Alas1 5-aminolevulinate synthase, non-specific, mitochondrial, Mus musculus [Q8VC19]

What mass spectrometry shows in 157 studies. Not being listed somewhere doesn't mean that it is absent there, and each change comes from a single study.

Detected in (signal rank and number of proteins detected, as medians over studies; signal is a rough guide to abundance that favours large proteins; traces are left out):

• brown adipose tissue; no. 1500 of 4600 (9 studies, middle half 1200 to 1900)
• heart left ventricle; no. 1700 of 5000 (3 studies, 1400 to 2200)
• left ventricle; no. 1900 of 4900 (3 studies, 1800 to 3300)
• cardiomyocytes; no. 2100 of 5800 (2 studies, 1500 to 2700)
• hepatocytes; no. 2400 of 7100 (2 studies, 1400 to 3300)
• blood progenitor cells; no. 2600 of 8300 (1 study)
• NSC-34 cells; no. 2300 of 6300 (1 study)
• right ventricle; no. 2000 of 4900 (2 studies, 2000 to 2100)
• Ba/F3 cells; no. 2100 of 4900 (1 study)
• colon epithelial cells; no. 2600 of 7300 (2 studies, 2200 to 3000)
• soleus muscle; no. 2300 of 4800 (1 study)
• right atrium; no. 2400 of 5500 (2 studies, 2100 to 2800)
• left atrium; no. 2500 of 5300 (2 studies, 2100 to 2800)
• ML-1 cells; no. 2900 of 7100 (1 study)
• liver; no. 2700 of 5600 (39 studies, middle half 2300 to 3400)
• adipose tissue; no. 2900 of 6500 (1 study)
• heart; no. 2600 of 4600 (17 studies, middle half 2100 to 3100)
• colon (Mus musculus with Citrobacter rodentium); no. 2700 of 4700 (1 study)
• BV-2 cells; no. 3300 of 7100 (2 studies, 2900 to 3800)
• cultured microglia; no. 3400 of 7000 (1 study)
• subcutaneous adipose tissue; no. 3800 of 8700 (1 study)
• Hoxb8-derived neutrophils; no. 2600 of 3900 (1 study)
• alveolar macrophages; no. 2600 of 4000 (1 study)
• colon epithelium (Mus musculus with Citrobacter rodentium); no. 3300 of 6300 (1 study)
• skeletal muscle; no. 2600 of 3800 (1 study)
• CD8+ T cells; no. 3900 of 7300 (2 studies, 3000 to 4800)
• bEnd.3 cells; no. 3400 of 5600 (1 study)
• visceral adipose tissue; no. 4300 of 8700 (1 study)
• kidney; no. 4000 of 7000 (4 studies, 3100 to 5100)
• intestinal epithelial cells; no. 4200 of 7300 (1 study)
• Hepa 1-6 cells; no. 4400 of 7800 (1 study)
• N9 microglia; no. 4000 of 6300 (1 study)
• cortical astrocytes; no. 4100 of 6500 (1 study)
• MH22a cells; no. 4000 of 6300 (1 study)
• gonadal white adipocytes; no. 4500 of 7600 (1 study)
• kidney tubules; no. 4000 of 6100 (2 studies, 3900 to 4200)
• embryonic stem cells; no. 4300 of 6800 (5 studies, 1500 to 5000)
• hematopoietic progenitor cells; no. 4300 of 6600 (1 study)
• CGR8 cells; no. 4100 of 6000 (1 study)
• embryonic fibroblasts; no. 4300 of 6600 (4 studies, 3700 to 5600)
• MIN6 cells; no. 4900 of 8300 (1 study)
• Neuro-2a cells; no. 4900 of 7200 (2 studies, 4700 to 5100)
• podocytes; no. 5000 of 7400 (1 study)
• B16-F10 cells; no. 5000 of 7400 (1 study)
• Th2 cells; no. 5000 of 7200 (1 study)
• spinal cord macrophages; no. 5400 of 8400 (1 study)
• ovary; no. 5400 of 7900 (1 study)
• brain; no. 6300 of 10000 (2 studies)

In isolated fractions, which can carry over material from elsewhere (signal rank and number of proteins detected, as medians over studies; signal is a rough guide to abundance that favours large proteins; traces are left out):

• brown adipocytes, mitochondria; no. 200 of 3200 (1 study)
• brown adipose tissue, mitochondria; no. 330 of 2900 (2 studies, 230 to 430)
• heart, mitochondria; no. 310 of 1300 (1 study)
• liver, mitochondria; no. 420 of 2000 (1 study)
• bone marrow, membranes; no. 1600 of 8900 (1 study)
• heart left ventricle, soluble fraction; no. 1500 of 5500 (1 study)
• small intestinal epithelial cells, membranes; no. 1800 of 6400 (1 study)

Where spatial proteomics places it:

• mitochondrion; liver

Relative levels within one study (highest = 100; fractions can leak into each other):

• left ventricle 100, right ventricle 82, right atrium 46, left atrium 41
• cultured microglia 100, BV-2 cells 73, microglia 2
• liver 100, kidney 94, brain 41

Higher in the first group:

• primary B cells from mouse lymph nodes; activated vs naive: quantified only in Activated control (n=3)
• CD19+ B cells sorted from lymph nodes of adult C57BL/6 mice; LPS and IL-4 (24 h) vs naive: quantified only in LPS + IL-4 (n=3)
• B cells purified from lymph nodes of adult C57BL/6 mice; anti-CD40 + IL-4 (40 h) vs naive: quantified only in CD40 + IL-4 (n=3)
• B cells purified from lymph nodes of adult C57BL/6 mice; anti-IgM + anti-CD40 (40 h) vs naive: quantified only in IgM + CD40 (n=3)
• B cells purified from lymph nodes of adult C57BL/6 mice; anti-IgM + anti-CD40 + IL-4 (40 h) vs naive: quantified only in IgM + CD40 + IL-4 (n=3)
• B cells purified from lymph nodes of adult C57BL/6 mice; anti-IgM + IL-4 (40 h) vs naive: quantified only in IgM + IL-4 (n=3)
• bone marrow-derived macrophages differentiated in vitro with M-CSF from C57BL/6J mice; LPS (10 ng/ml, 24 h) vs untreated: 2.4× (n=4)
• brown adipose tissue of adult mice; germline Ucp1 knockout vs wild type: 1.3× (n=8)
• primary CD4+ T cells from mice transduced with an empty vector; CD3/CD28 activation for 24 h vs non-stimulated, empty vector: 3× (n=4)
• primary CD4+ T cells from mice transduced with an empty vector; CD3/CD28 activation for 48 h vs non-stimulated, empty vector: 9.3× (n=4)
• CD8+ T cells from wild-type mice; CD3/CD28 stimulation for 48 h vs not stimulated, Foxk1 knockout: quantified only in KO 48 h (n=4)
• EpCAM+ colonic epithelial cells sorted from distal colon of C57BL/6 mice; wild-type C. rodentium-attached cells (6 dpi) vs uninfected: 1.4× (n=3)
• EpCAM+ colonic epithelial cells sorted from distal colon of C57BL/6 mice; CRM12 C. rodentium-attached cells (6 dpi) vs uninfected: 1.7× (n=3)
• EpCAM+ colonic epithelial cells sorted from distal colon of C57BL/6 mice; C. rodentium-attached vs non-attached cells, CRM12 infection at 6 dpi: 1.5× (n=3)
• mouse embryonic fibroblasts and early iPSC colonies during reprogramming with Yamanaka factors; CYLD-deficient vs wild-type, day 4 of reprogramming: 1.5× (n=3)
• immortalized mouse embryonic fibroblasts; Clpp knockout plus Lonp1 knockdown vs control: quantified only in CLPP KO + LONP1 KD (n=3)
• immortalized mouse embryonic fibroblasts; Lonp1 siRNA knockdown vs non-targeting siRNA, both in Clpp knockout cells: quantified only in CLPP KO + LONP1 KD (n=3)
• mouse Hepa1-6 hepatoma cells; 6-AN/Cys@ZIF-8 (24 h) vs untreated: 2.6× (n=4)
• primary hepatocytes isolated from mouse liver, cultured; Lrrc58 siRNA B vs scramble siRNA: 1.3× (n=5)
• neutrophils differentiated from mouse Hoxb8 cells for 4 days vs mouse Hoxb8 cell-derived progenitors, before differentiation; day 4 neutrophils vs day 0 progenitors, control cells: 1.7× (n=3)
• immortalized adult-derived mouse microglial (IMG) cells; LPS (24 h) vs untreated, in wild type cells: 1.9× (n=3)
• immortalized adult-derived mouse microglial (IMG) cells; LPS (24 h) vs untreated, in Kdm5b knockout cells: 1.7× (n=3)
• immortalised bone marrow-derived macrophages (iBMDM) from mice, control sgRNA; LPS (6 h) vs untreated: 2.4× (n=4)
• immortalised bone marrow-derived macrophages (iBMDM) from mice, control sgRNA; LPS (12 h) vs untreated: 2.7× (n=4)
• immortalized mouse macrophages with CRISPR MARCKS knockout; LPS (24 h) vs untreated, in MARCKS knockout cells: 2.4× (n=3)
• kidney of C57BL/6J mice; 4 weeks vs 1 week of age: 3.2× (n=10)
• kidney of adult male C57BL/6 mice; sepsis-associated acute kidney injury vs sepsis without kidney injury, both 24 h after LPS: 2.3× (n=6)
• kidney of male mice; ischemia-reperfusion injury vs sham, both on control diet: 5× (n=3)
• kidney of male mice; ischemia-reperfusion injury vs sham, both on methionine-deprived diet: 3.5× (n=3)
• mitochondria isolated from liver of adult C3H/HeJ mice; DEN-induced tumor vs saline-treated liver: 2.5× (n=8)
• ultrapure mitochondria isolated from liver of adult male C57BL/6N mice on a chow diet; IMT vs vehicle, both on a chow diet: 2.1× (n=3)
• ultrapure mitochondria isolated from liver of adult male C57BL/6N mice on a high-fat diet; IMT vs vehicle, both on a high-fat diet: 1.7× (n=3)
• liver of C57BL/6J mice; 4 weeks vs 1 week of age: 8.5× (n=10)
• liver of mice; liver-specific Lonp1 knockout vs wild type: 9.9× (n=3)
• liver of male C57BL/6J mice; cold (5 °C) vs thermoneutral (30 °C), 3 weeks: 2× (n=8)
• mouse macrophages in culture; Neisseria OMVs (50 µg/mL, 24 h) vs PBS: 5.6× (n=3)
• macrophages differentiated in culture from mouse Hoxb8 progenitors with M-CSF; LPS (100 ng/ml, 24 h) vs untrained: 2.7× (n=4)
• NIH 3T3 mouse fibroblasts embedded in 3D collagen type I matrices; anoxia vs normoxia, both in soft collagen matrix: 2.6× (n=3)
• NIH 3T3 mouse fibroblasts embedded in 3D collagen type I matrices; anoxia vs normoxia, both in stiff collagen matrix: 3.2× (n=3)
• preosteoclasts derived from mouse bone marrow cells cultured with M-CSF; RANKL vs no RANKL, both with M-CSF and arginine: 3.7× (n=4)
• primary hepatocytes isolated from liver of adult male C57BL/6NTac mice and 2D-cultured vs liver of adult male C57BL/6NTac mice; 24 h 2D culture of primary hepatocytes vs whole liver: 2× (n=8)
• RAW264.7-Dox-Cas9 mouse macrophage cells with Cas9 induced by doxycycline; LPS vs untreated, in ROSA control knockout cells: 2.4× (n=3)
• sorted male germ cells from mouse testis; early pachytene vs zygotene spermatocytes: 3.2× (n=3)
• subcutaneous white adipose tissue of male C57BL/6J mice; cold (5 °C) vs thermoneutral (30 °C), 3 weeks: 2.5× (n=5)

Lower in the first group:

• mouse Ba/F3 cells expressing FLT3-ITD with the insertion in the juxtamembrane domain; quizartinib (1.5 h) vs untreated: 4.4× (n=4)
• mouse Ba/F3 cells expressing FLT3-ITD with the insertion in the tyrosine kinase domain; quizartinib (24 h) vs untreated: 9.8× (n=4)
• subcellular fractions of mouse Ba/F3 cells expressing FLT3-ITD in the juxtamembrane domain; midostaurin (100 nM, 24 h) vs untreated: 5.6× (n=4)
• FACS-sorted blood progenitor cells from mice; GATA-2 -77 enhancer mutant vs wild type: 1.7× (n=3)
• bone marrow-derived macrophages differentiated in vitro with M-CSF from C57BL/6J mice; LPS plus dexamethasone vs LPS alone (24 h): 2.1× (n=4)
• crude mitochondrial fraction from brown adipose tissue of adult mice; cold (6 °C) for 24 h vs thermoneutrality (30 °C): 1.5× (n=3)
• crude mitochondrial fraction from brown adipose tissue of adult mice; cold (6 °C) for 3 days vs thermoneutrality (30 °C): 2.6× (n=3)
• crude mitochondrial fraction from brown adipose tissue of adult mice; cold (6 °C) for 7 days vs thermoneutrality (30 °C): 2.3× (n=3)
• cultured Kras-driven mouse cancer cells (PMXS vector control line); 24 h starvation vs untreated: 1.5× (n=3)
• cultured dorsal root ganglion explants of adult wild-type mice; oxaliplatin (50 uM, 48 h) vs vehicle: 1.9× (n=4)
• cultured dorsal root ganglion explants of adult wild-type mice; oxaliplatin (25 uM, 48 h) vs vehicle: 1.5× (n=4)
• mouse embryonic fibroblasts and early iPSC colonies during reprogramming with Yamanaka factors; day 3 vs day 0 of reprogramming, CYLD-deficient: 1.6× (n=3)
• mouse embryonic fibroblasts with wild-type eIF2α (S/S); 200 nM halofuginone (5 h) vs untreated, in eIF2α S/S cells: 1.4× (n=2)
• mouse embryonic fibroblasts with non-phosphorylatable eIF2α (S51A, A/A); 200 nM halofuginone (5 h) vs untreated, in eIF2α A/A cells: 1.5× (n=2)
• mouse EPP2 pancreatic cancer cells with doxycycline-induced Cas9; Ctu1 knockout vs control, both with 50 nM rapamycin: 1.7× (n=5)
• mouse EPP2 pancreatic cancer cells with doxycycline-induced Cas9; 50 nM rapamycin (40 h) vs DMSO in Ctu1 knockout cells: 2.3× (n=5)
• gastrocnemius muscle of adult male mice; muscle-specific Taz knockout vs wild type, both on high-fat diet with fish oil: 2.9× (n=4)
• mouse embryonic stem cell-derived gastruloids; 120 h vs 0 h: quantified only in 0 h (n=3)
• ultrapure mitochondria isolated from hearts of 11-week-old mice; Ssbp1 knockout vs control: 2× (n=5)
• heart tissue of mice; heterozygous Chchd10 mutant knock-in vs wild type: 2.4× (n=4)
• Percoll-purified mitochondria from hearts of mice; Polrmt knockout vs control: 1.7× (n=9)
• Percoll-purified mitochondria from hearts of mice; Lrpprc knockout vs control at 7 weeks of age: 2.2× (n=4)
• left ventricle of adult mice; chronic hypoxia added to high-fat diet and L-NAME vs high-fat diet and L-NAME alone: 1.7× (n=5)
• mitochondria isolated from liver of adult C3H/HeJ mice; DEN-induced tumor vs nontumor tissue of DEN-treated mice: 2.2× (n=9)
• liver of male C57BL/6 mice; NPLC0393 vs no NPLC0393, both with CCl4: 1.5× (n=3)
• livers of adult female mice after 24 h fasting; hepatocyte Tsc1 knockout vs wild type: 1.7× (n=4)
• livers of adult female mice after 24 h fasting; hepatocyte Tsc1 knockout with RagA GTP vs wild type: 2.4× (n=4)
• lung of adult C57BL/6J mice; bleomycin (21 days) vs PBS, in wild type: 1.3× (n=3)
• right ventricle of mice; Pkp2 conditional knockout vs control: 1.5× (n=5)

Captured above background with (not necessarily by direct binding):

• streptavidin pull-downs of TurboID-biotinylated proteins from mouse N2a neuroblastoma cells stably expressing TurboID, labelled with 50 µM biotin for 30 min; BIN1 isoform 1-TurboID vs cytosolic TurboID proximity labeling: 5.4× (n=3)

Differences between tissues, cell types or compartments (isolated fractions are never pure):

• Mus musculus; kidney vs brain: 2.3× higher (n=2)
• Mus musculus nuclear extract; kidney vs liver, ZT4: 1.6× lower (n=3)
• Mus musculus nuclear extract; kidney vs liver, ZT7: 2× lower (n=3)
• heart tissue of mice; left atrium vs left ventricle: 2.4× lower (n=3)
• Mus musculus; liver vs brain: 2.4× higher (n=2)
• Mus musculus nuclear extract; lung vs liver, ZT7: 4× lower (n=3)
• Mus musculus nuclear extract; lung vs liver, ZT10: 6.5× lower (n=3)
• heart tissue of mice; right atrium vs right ventricle: 1.8× lower (n=3)